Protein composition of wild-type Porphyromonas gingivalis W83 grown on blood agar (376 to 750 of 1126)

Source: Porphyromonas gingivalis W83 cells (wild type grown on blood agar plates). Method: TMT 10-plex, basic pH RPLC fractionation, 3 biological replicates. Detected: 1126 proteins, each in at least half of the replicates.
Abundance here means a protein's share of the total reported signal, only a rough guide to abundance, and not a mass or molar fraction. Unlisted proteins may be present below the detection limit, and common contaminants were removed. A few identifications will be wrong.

UDP-2,3-diacylglucosamine hydrolase (PG_1778): 850 ppm; RNA polymerase sigma-70 factor (rpoD): 840 ppm; DdaH family protein (PG_0228): 840 ppm; NAD kinase (nadK): 840 ppm; Guanosine-3',5'-bis(Diphosphate) 3'-pyrophosphohydrolase (spoT): 840 ppm; Aldose 1-epimerase (galM): 840 ppm; Glucose-6-phosphate isomerase (pgi): 840 ppm; Glycogen synthase-related protein (PG_1834): 840 ppm; Proline--tRNA ligase (proS): 840 ppm; Internalin-related protein (PG_0350): 840 ppm; Helicase, SNF2/RAD54 family (PG_0861): 840 ppm; Alkyl hydroperoxide reductase, C subunit (PG_0618): 840 ppm; Guanylate kinase (gmk): 830 ppm; Glutamine cyclotransferase-related protein (PG_2157): 830 ppm; 2-dehydropantoate 2-reductase (panE): 830 ppm; RNA methyltransferase, TrmH family (PG_0744): 830 ppm; TonB-dependent receptor, putative (PG_0707): 830 ppm; Outer membrane efflux protein (PG_1667): 830 ppm; HTH hxlR-type domain-containing protein (PG_0823): 820 ppm; Phosphoribosylaminoimidazole-succinocarboxamide synthase (purC): 820 ppm; Band 7/Mec-2 family protein (PG_1334): 820 ppm; Uncharacterized protein (PG_1164): 820 ppm; Aspartokinase (lysC): 820 ppm.
Phosphoribosylformylglycinamidine cyclo-ligase, putative (PG_0075): 820 ppm; UDP-glucose-6 dehydrogenase, putative (PG_1277): 810 ppm; Elongation factor 4 (lepA): 810 ppm; CobN/magnesium chelatase family protein (PG_1553): 810 ppm; UDP-N-acetylglucosamine--N-acetylmuramyl-(pentapeptide) pyrophosphoryl-undecaprenol N-acetylglucosamine transferase (murG): 810 ppm; FtsK/SpoIIIE family protein (PG_1636): 800 ppm; YfhO family protein (PG_2022): 800 ppm; DNA topoisomerase IV, A subunit, putative (PG_1622): 800 ppm; Epimerase/reductase, putative (PG_1235): 800 ppm; Penicillin-binding protein 2, putative (PG_0575): 790 ppm; Smr domain-containing protein (PG_1281): 790 ppm; DUF4294 domain-containing protein (PG_2030): 790 ppm; Outer membrane protein beta-barrel domain-containing protein (PG_1823): 790 ppm; Hexapeptide transferase family protein (PG_0002): 790 ppm; DNA mismatch repair protein MutS (mutS): 790 ppm; Na(+)-translocating NADH-quinone reductase subunit A (nqrA): 790 ppm; Hemagglutinin, putative (PG_0411): 790 ppm; Thioredoxin family protein (PG_1638): 780 ppm; Penicillin-binding protein 1A, putative (PG_0794): 780 ppm; 8-amino-7-oxononanoate synthase (bioF-3): 780 ppm; Nitroreductase family protein (PG_0734): 780 ppm; Lipid-A-disaccharide synthase (lpxB): 780 ppm; 4-hydroxybutyrate CoA-transferase (abfT-2): 780 ppm.
4-hydroxybutyrate CoA-transferase (abfT-1): 770 ppm; 3-hydroxyacyl-CoA dehydrogenase family protein (PG_1080): 770 ppm; BatC protein (batC): 770 ppm; Phosphatase, YrbI family (PG_0658): 760 ppm; Alpha-L-fucosidase, putative (PG_1884): 760 ppm; Peptidase, M24 family (PG_0889): 760 ppm; Bifunctional purine biosynthesis protein PurH (purH): 760 ppm; Glycosyl transferase, group 2 family protein (PG_0311): 760 ppm; LytB-related protein (PG_1503): 760 ppm; Pyridine nucleotide-disulphide oxidoreductase family protein (PG_0174): 760 ppm; Thioredoxin family protein (PG_2042): 760 ppm; L-threonine-O-3-phosphate decarboxylase, putative (PG_0012): 760 ppm; Peptidyl-prolyl cis-trans isomerase, cyclophilin-type (PG_1226): 750 ppm; Capsular polysacharride biosynthesis gene, putative (PG_0111): 750 ppm; AAA domain-containing protein (PG_0547): 750 ppm; Uncharacterized protein (PG_1085): 750 ppm; Glycosyl hydrolase, family 3 (PG_0011): 750 ppm; Conserved domain protein (PG_0160): 750 ppm; Large ribosomal subunit protein bL19 (rplS): 740 ppm; Cell shape-determining protein MreB (mreB): 740 ppm; TPR domain protein (PG_1212): 740 ppm; D-lysine 5,6-aminomutase, alpha subunit (kamD): 740 ppm; 3-oxoacyl-(Acyl-carrier-protein) reductase (fabG): 740 ppm.
HipA-like C-terminal domain-containing protein (PG_0859): 740 ppm; Lipoprotein, putative (PG_0188): 740 ppm; TPR domain protein (PG_1014): 730 ppm; Transcriptional regulator, putative (PG_1203): 730 ppm; Lipoprotein PG3 (PG_2054): 730 ppm; Uncharacterized protein (PG_0541): 730 ppm; GLPGLI family protein (PG_1908): 730 ppm; PNPLA domain-containing protein (PG_1879): 730 ppm; ATP-dependent zinc metalloprotease FtsH (ftsH): 730 ppm; Dihydroorotase (pyrC): 730 ppm; Outer membrane efflux protein (PG_0063): 730 ppm; Outer membrane protein beta-barrel domain-containing protein (PG_2112): 730 ppm; Seryl-tRNA synthetase (serS): 730 ppm; Lactoylglutathione lyase, putative (PG_0745): 730 ppm; Peptidase, M49 family (PG_0317): 730 ppm; Deoxyguanosinetriphosphate triphosphohydrolase-like protein (dgt): 730 ppm; Cysteine--tRNA ligase (cysS): 720 ppm; Iron-sulfur cluster binding protein, putative (PG_1172): 720 ppm; Gliding motility protein SprA N-terminal domain-containing protein (PG_0809): 720 ppm; L-lysine 2,3-aminomutase (kamA): 720 ppm; Ribonuclease, Rne/Rng family (PG_1256): 720 ppm; HDIG domain protein (PG_1592): 720 ppm; Mce/MlaD domain-containing protein (PG_1049): 720 ppm.
Efflux transporter, MFP component, RND family (PG_1666): 710 ppm; Adhesion protein, putative (PG_1759): 710 ppm; Large ribosomal subunit protein uL16 (rplP): 710 ppm; Elongation factor P 2 (efp2): 710 ppm; Hemerythrin-like domain-containing protein (PG_1236): 710 ppm; Ribosomal RNA small subunit methyltransferase G (rsmG): 710 ppm; TonB-dependent receptor (PG_1006): 710 ppm; RNA polymerase sigma factor (PG_1318): 710 ppm; Dihydrolipoyl dehydrogenase (pdhD): 710 ppm; DUF5723 domain-containing protein (PG_2174): 710 ppm; Glycerate dehydrogenase (hprA): 710 ppm; Ribonuclease 3 (rnc): 710 ppm; Meso-diaminopimelate D-dehydrogenase (PG_0806): 710 ppm; Galactokinase (galK): 700 ppm; Phosphorylase family protein (PG_1371): 700 ppm; Uncharacterized protein (PG_0810): 700 ppm; DUF3575 domain-containing protein (PG_2168): 700 ppm; Peptidase M48 domain-containing protein (PG_2197): 700 ppm; Outer membrane protein beta-barrel domain-containing protein (PG_2106): 700 ppm; TPR domain protein (PG_0300): 700 ppm; Methionine aminopeptidase (map): 690 ppm; Small ribosomal subunit protein uS5 (rpsE): 690 ppm; Type I restriction-modification system, M subunit, putative (PG_1469): 690 ppm.
Alkyl hydroperoxide reductase, F subunit (PG_0619): 690 ppm; Uncharacterized protein (PG_0516): 690 ppm; DedA family protein (PG_1952): 690 ppm; Oxidoreductase, FAD-binding, putative (PG_2034): 690 ppm; DUF4834 domain-containing protein (PG_0963): 680 ppm; V-type ATP synthase subunit I (atpI): 680 ppm; Chromosome segregation protein SMC (PG_1387): 680 ppm; 3-methyl-2-oxobutanoate hydroxymethyltransferase (panB): 680 ppm; N utilization substance protein B homolog (PG_0807): 670 ppm; NADP-dependent malic enzyme (maeB): 670 ppm; Probable transcriptional regulatory protein PG_0097 (PG_0097): 670 ppm; Collagenase (prtC): 670 ppm; D-isomer specific 2-hydroxyacid dehydrogenase family protein (PG_2171): 670 ppm; ATPase, MoxR family (PG_1579): 670 ppm; Signal recognition particle protein (ffh): 660 ppm; Glycine--tRNA ligase (glyS): 660 ppm; Large ribosomal subunit protein bL9 (rplI): 660 ppm; Uncharacterized protein (PG_1050): 660 ppm; Valine--tRNA ligase (valS): 660 ppm; Uncharacterized protein (PG_0482): 660 ppm; Uncharacterized protein (PG_1302): 650 ppm; DUF3127 domain-containing protein (PG_2086): 650 ppm; Conserved domain protein (PG_0363): 650 ppm.
RmuC domain protein (PG_0033): 650 ppm; Electron transport complex subunit G (PG_0306): 650 ppm; DNA-binding response regulator/sensor histidine kinase (PG_1797): 650 ppm; Immunoreactive 61 kDa antigen PG91 (PG_2102): 650 ppm; Sialidase, putative (PG_0352): 650 ppm; V-type ATPase, subunit B (atpB): 650 ppm; Transcription elongation factor GreA (greA): 650 ppm; GMP synthase [glutamine-hydrolyzing] (guaA): 650 ppm; AAA family ATPase (PG_1860): 640 ppm; Glycosyl transferase, group 2 family protein (PG_0920): 640 ppm; Type II DNA modification methyltransferase, putative (PG_1696): 640 ppm; Ribosome maturation factor RimP (rimP): 640 ppm; DNA-directed DNA polymerase (dnaE): 640 ppm; 50S ribosomal protein L23 (rplW): 640 ppm; Transporter, putative (PG_2185): 630 ppm; ABC transporter, ATP-binding protein (PG_0946): 630 ppm; Aspartate carbamoyltransferase regulatory chain (pyrI): 630 ppm; ATP-dependent Clp protease, ATP-binding subunit ClpC (clpC): 630 ppm; Oxidoreductase, putative (PG_0430): 630 ppm; UDP-3-O-acylglucosamine N-acyltransferase (lpxD): 630 ppm; Ferredoxin, 4Fe-4S (PG_1813): 630 ppm; 4-hydroxythreonine-4-phosphate dehydrogenase (pdxA): 630 ppm; Outer membrane protein, putative (PG_0191): 630 ppm.
Magnesium transporter MgtE (mgtE): 630 ppm; Phenylalanine--tRNA ligase beta subunit (pheT): 620 ppm; Imidazolonepropionase (hutI): 620 ppm; Pyrophosphate--fructose 6-phosphate 1-phosphotransferase (pfk): 620 ppm; Lipoprotein, putative (PG_0906): 620 ppm; Isoprenyl transferase (uppS): 620 ppm; GDP-L-fucose synthase (fcl): 620 ppm; Fe-S cluster assembly protein SufB (PG_0257): 620 ppm; Transporter (PG_1626): 620 ppm; Protein translocase subunit SecY (secY): 620 ppm; 3-keto-5-aminohexanoate cleavage protein (PG_1068): 620 ppm; Type II restriction endonuclease, putative (PG_1697): 610 ppm; Uncharacterized protein (PG_1662): 610 ppm; Phosphomethylpyrimidine synthase (thiC): 610 ppm; Methylmalonyl-CoA decarboxylase, beta subunit (mmdB): 610 ppm; tRNA threonylcarbamoyladenosine biosynthesis protein TsaE (PG_0927): 600 ppm; N-acetyltransferase (PG_0276): 600 ppm; GDP-mannose 4,6-dehydratase (gmd): 600 ppm; Signal peptidase I (lepB): 600 ppm; MutS family protein (PG_1072): 600 ppm; Chaperone protein DnaJ (dnaJ): 600 ppm; Enoyl-CoA hydratase/isomerase family protein (PG_1079): 600 ppm; GTP-binding protein TypA (typA): 600 ppm.
DNA ligase (ligA): 600 ppm; GTP cyclohydrolase 1 (folE): 590 ppm; RNA methyltransferase, TrmH family (PG_1848): 590 ppm; Aspartate carbamoyltransferase catalytic subunit (pyrB): 590 ppm; TPR domain protein (PG_1947): 580 ppm; Mannose-1-phosphate guanylyltransferase (manC): 580 ppm; 2-oxoglutarate oxidoreductase, gamma subunit (PG_1809): 580 ppm; Sensor histidine kinase (PG_0052): 580 ppm; 6,7-dimethyl-8-ribityllumazine synthase (ribH): 580 ppm; Cobinamide kinase/cobinamide phosphate guanylyltransferase (cobU): 580 ppm; YitT family protein (PG_1953): 580 ppm; DAGKc domain-containing protein (PG_1348): 580 ppm; Conserved domain protein (PG_2094): 580 ppm; Single-stranded-DNA-specific exonuclease RecJ (recJ): 580 ppm; DNA-binding protein, histone-like family (PG_1497): 580 ppm; Peptidyl-prolyl cis-trans isomerase (PG_2164): 580 ppm; Large ribosomal subunit protein uL22 (rplV): 580 ppm; DUF3078 domain-containing protein (PG_1786): 570 ppm; Glyoxalase family protein (PG_1613): 570 ppm; Nucleoside transporter/FeoB GTPase Gate domain-containing protein (PG_0327): 570 ppm; Methionyl-tRNA formyltransferase (fmt): 570 ppm; Acyl-[acyl-carrier-protein]--UDP-N-acetylglucosamine O-acyltransferase (lpxA): 570 ppm; DUF3108 domain-containing protein (PG_1083): 570 ppm.
Glutamine amidotransferase, class II/dipeptidase (PG_1701): 570 ppm; TonB-dependent receptor plug domain-containing protein (PG_0534): 570 ppm; DNA polymerase III subunit beta (dnaN): 570 ppm; Large ribosomal subunit protein uL5 (rplE): 570 ppm; Tyrosine--tRNA ligase (tyrS): 560 ppm; Lipoprotein, putative (PG_2105): 560 ppm; Gliding motility protein (PG_1035): 560 ppm; ABC transporter, ATP-binding protein, MsbA family (PG_1719): 560 ppm; Phosphate transporter (PG_1961): 560 ppm; McrBC restriction endonuclease system, McrB subunit, putative (PG_0971): 560 ppm; SpoOJ regulator protein (soj): 560 ppm; RNA polymerase sigma-54 factor (rpoN): 560 ppm; RNA polymerase sigma-70 factor, ECF subfamily (PG_0985): 560 ppm; DUF3298 domain-containing protein (PG_1308): 560 ppm; Lipoprotein, putative (PG_0611): 560 ppm; Large ribosomal subunit protein uL14 (rplN): 550 ppm; L-lactate permease (PG_1340): 550 ppm; 2-dehydro-3-deoxyphosphooctonate aldolase (kdsA): 550 ppm; Transcriptional regulator, tetR family (PG_1501): 550 ppm; Oxidoreductase, putative (PG_1171): 550 ppm; OmpH family outer membrane protein (PG_0535): 550 ppm; Transporter, putative (PG_0462): 550 ppm; N-acetylmuramoyl-L-alanine amidase, family 4 (PG_0076): 550 ppm.
Transcriptional regulator, LuxR family (PG_1237): 550 ppm; Type 9 secretion system plug protein N-terminal domain-containing protein (PG_2092): 550 ppm; SbsA Ig-like domain-containing protein (PG_0081): 550 ppm; Bacterial sugar transferase (PG_1135): 550 ppm; TPR domain protein (PG_0954): 550 ppm; Lipoprotein, putative (PG_0183): 540 ppm; PUA domain-containing protein (PG_0364): 540 ppm; Uncharacterized protein (PG_0243): 540 ppm; DUF695 domain-containing protein (PG_1733): 540 ppm; Right-handed parallel beta-helix repeat-containing protein (PG_0236): 540 ppm; Lipoprotein, putative (PG_1948): 540 ppm; Oxidoreductase, short chain dehydrogenase/reductase family (PG_0676): 540 ppm; Large ribosomal subunit protein uL15 (rplO): 540 ppm; YqeY family protein (PG_0585): 540 ppm; asparagine synthase (glutamine-hydrolyzing) (PG_1136): 540 ppm; Endonuclease MutS2 (mutS2): 540 ppm; Membrane protein insertase YidC (yidC): 540 ppm; Carboxyl-terminal protease-related protein (PG_1620): 530 ppm; Nicotinate phosphoribosyltransferase (pncB): 530 ppm; FHA domain protein (PG_0910): 530 ppm; Methylamine utilisation protein MauE domain-containing protein (PG_0622): 530 ppm; Small ribosomal subunit protein uS9 (rpsI): 530 ppm; 2-C-methyl-D-erythritol 2,4-cyclodiphosphate synthase (ispF): 530 ppm.
LysM domain protein (PG_2150): 530 ppm; Holliday junction branch migration complex subunit RuvB (ruvB): 520 ppm; Putative auto-transporter adhesin head GIN domain-containing protein (PG_0419): 520 ppm; Deoxyuridine 5'-triphosphate nucleotidohydrolase (dut): 520 ppm; Glycosyl transferase, group 2 family protein (PG_0750): 520 ppm; TonB-dependent receptor (PG_0362): 520 ppm; UPF0056 inner membrane protein (PG_0224): 520 ppm; NOL1/NOP2/sun family protein (PG_0432): 520 ppm; Phospholipid/glycerol acyltransferase domain-containing protein (PG_0728): 520 ppm; Outer membrane protein beta-barrel domain-containing protein (PG_1757): 520 ppm; Transcription-repair-coupling factor (mfd): 520 ppm; Cobalamin biosynthesis protein CbiG/precorrin-4 C11-methyltransferase (cbiGF): 520 ppm; dTDP-4-dehydrorhamnose reductase (rfbD): 510 ppm; Outer membrane protein beta-barrel domain-containing protein (PG_0409): 510 ppm; GSCFA domain-containing protein (PG_1096): 510 ppm; Electron transport complex subunit A (PG_0308): 510 ppm; ABC transporter, permease protein, putative (PG_1665): 510 ppm; DUF1573 domain-containing protein (PG_0319): 510 ppm; Translation initiation factor IF-3 (infC): 510 ppm; 1,4-alpha-glucan branching enzyme (glgB): 510 ppm; Aminomethyltransferase (gcvT): 510 ppm; Lipoprotein, putative (PG_2155): 510 ppm; Transcriptional regulator, Crp/Fnr family (PG_0396): 510 ppm.
Lipoprotein (PG_1889): 510 ppm; Uncharacterized protein (PG_0404): 500 ppm; Polyphosphate kinase (ppk): 500 ppm; Carboxyl-terminal protease (PG_0235): 500 ppm; CRISPR type III-B/RAMP module-associated protein Cmr5 (PG_1984): 500 ppm; DUF5063 domain-containing protein (PG_0366): 500 ppm; CTP synthase (pyrG): 500 ppm; PDZ domain protein (PG_1726): 500 ppm; Glycogen debranching enzyme, archaeal type, putative (PG_1681): 500 ppm; Gingipain domain-containing protein (PG_0026): 500 ppm; UDP-glucose 4-epimerase (galE): 500 ppm; ATP:cob(I)alamin adenosyltransferase, putative (PG_1124): 500 ppm; 4-hydroxy-3-methylbut-2-en-1-yl diphosphate synthase (flavodoxin) (ispG): 500 ppm; DUF4954 domain-containing protein (PG_1903): 490 ppm; Alpha-amylase family protein (PG_0897): 490 ppm; Riboflavin biosynthesis protein (ribF): 490 ppm; ThiJ/PfpI family protein (PG_0634): 490 ppm; Nucleoid-associated protein NdpA (PG_0832): 490 ppm; ABC transporter, periplasmic substrate-binding protein, putative (PG_1379): 490 ppm; LAO/AO transport system ATPase (PG_0321): 480 ppm; DNA repair protein RadA (radA): 480 ppm; Glutamate--tRNA ligase (gltX): 480 ppm; Glycerol-3-phosphate cytidylyltransferase (tagD): 480 ppm.
D-aminoacyl-tRNA deacylase (dtd): 480 ppm; ISPg1, transposase (PG_0184): 480 ppm; GTPase HflX (hflX): 480 ppm; Type I phosphodiesterase/nucleotide pyrophosphatase family protein (PG_0126): 480 ppm; Metallo-beta-lactamase superfamily protein (PG_2120): 480 ppm; Cell division protein FtsZ (ftsZ): 480 ppm; DUF4393 domain-containing protein (PG_0854): 480 ppm; Flavodoxin, putative (PG_1119): 470 ppm; Chlorohydrolase family protein (PG_0559): 470 ppm; Ribose 5-phosphate isomerase B, putative (PG_1747): 470 ppm; Gliding motility protein GldN (PG_0291): 470 ppm; 4-alpha-glucanotransferase (malQ): 470 ppm; tRNA N6-adenosine threonylcarbamoyltransferase (tsaD): 470 ppm; Glycoside hydrolase family 57 N-terminal domain-containing protein (PG_1683): 460 ppm; Hydrolase, carbon-nitrogen family (PG_1354): 460 ppm; Conserved domain protein (PG_1025): 460 ppm; Uncharacterized transporter PG_1411 (PG_1411): 460 ppm; Outer membrane lipoprotein carrier protein LolA (PG_1635): 450 ppm; Fe-S metabolism associated domain-containing protein (PG_2158): 450 ppm; Uridylate kinase (pyrH): 450 ppm; 1-deoxy-D-xylulose-5-phosphate synthase (dxs): 450 ppm; Uncharacterized protein (PG_2027): 450 ppm; Conserved domain protein (PG_0645): 450 ppm.
Nitroreductase family protein (PG_0660): 450 ppm; SsrA-binding protein (smpB): 450 ppm; BatD protein (batD): 450 ppm; DUF3732 domain-containing protein (PG_0833): 450 ppm; Gliding motility protein GldL-like N-terminal domain-containing protein (PG_0289): 450 ppm; BatB protein (batB): 440 ppm; Cell division protein FtsA (ftsA): 440 ppm; Exodeoxyribonuclease 7 small subunit (PG_1433): 440 ppm; Immunoreactive 63 kDa antigen PG102 (PG_2100): 440 ppm; Glucosamine-6-phosphate isomerase, putative (PG_1285): 440 ppm; Thymidylate synthase (thyA): 440 ppm; Transcriptional regulator, GntR family (PG_1007): 440 ppm; Phosphatidylglycerol lysyltransferase C-terminal domain-containing protein (PG_1841): 440 ppm; Outer membrane protein beta-barrel domain-containing protein (PG_0083): 440 ppm; Saccharopine dehydrogenase (LYS1): 430 ppm; 50S ribosomal protein L13 (rplM): 430 ppm; UDP-N-acetylmuramoyl-L-alanyl-D-glutamate--2,6-diaminopimelate ligase (murE): 430 ppm; Glutamate racemase (murI): 430 ppm; Enoyl-(Acyl-carrier-protein) reductase II (fabK): 430 ppm; DNA topoisomerase (ATP-hydrolyzing) (PG_0368): 430 ppm; Sigma-54-dependent transcriptional regulator (PG_0148): 430 ppm; YngK protein (yngK-2): 430 ppm; tRNA uridine 5-carboxymethylaminomethyl modification enzyme MnmG (mnmG): 430 ppm.
DnaK suppressor protein, putative (PG_1597): 430 ppm; Small ribosomal subunit protein uS19 (rpsS): 430 ppm; dTDP-glucose 4,6-dehydratase (rfbB): 430 ppm; Electron transport complex, RnfABCDGE type, B subunit (PG_0303): 430 ppm; Pyridoxal phosphate homeostasis protein (PG_2126): 420 ppm; ATP-dependent DNA helicase RecQ (recQ-1): 420 ppm; 2-oxoglutarate oxidoreductase, beta subunit (PG_1810): 420 ppm; Na(+)-translocating NADH-quinone reductase subunit F (nqrF): 420 ppm; BatE protein (batE): 420 ppm; NAD(P) transhydrogenase, beta subunit (pntB): 420 ppm; Probable nicotinate-nucleotide adenylyltransferase (nadD): 420 ppm; Phosphopantetheine adenylyltransferase (coaD): 410 ppm; Flavin reductase domain protein (PG_0359): 410 ppm; 6-carboxy-5,6,7,8-tetrahydropterin synthase (PG_1056): 410 ppm; Uncharacterized transporter PG_0562 (PG_0562): 410 ppm; CBS domain protein (PG_0272): 410 ppm; Glutamine-dependent NAD(+) synthetase (nadE): 400 ppm; Mechanosensitive ion channel protein MscS (PG_1966): 400 ppm; Small ribosomal subunit protein bS21 (rpsU): 400 ppm; 3-deoxy-manno-octulosonate cytidylyltransferase (kdsB): 400 ppm; tRNA-specific adenosine deaminase (tadA): 400 ppm; Ribosomal RNA small subunit methyltransferase A (rsmA): 400 ppm; Pigmentation and extracellular proteinase regulator (porR): 400 ppm.
UPF0597 protein PG_0909 (PG_0909): 400 ppm; DHH subfamily 1 protein (PG_1091): 400 ppm; Lipoprotein, putative (PG_1005): 400 ppm; Sigma-54 dependent DNA-binding response regulator (PG_0747): 400 ppm; Glycosyltransferase subfamily 4-like N-terminal domain-containing protein (PG_0884): 390 ppm; Oxidoreductase, Gfo/Idh/MocA family (PG_2119): 390 ppm; Pantothenate synthetase (panC): 390 ppm.